== Sus scrofa Syntaxin 6 (STX6) ==

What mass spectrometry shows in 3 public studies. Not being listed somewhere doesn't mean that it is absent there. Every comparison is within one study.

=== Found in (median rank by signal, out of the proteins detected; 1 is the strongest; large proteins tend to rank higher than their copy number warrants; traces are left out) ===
• pituitary gland	rank 3200 of 6400 (1 study)
• pancreatic ductal organoids	rank 4100 of 8300 (1 study)
• lung	rank 4100 of 6100 (1 study)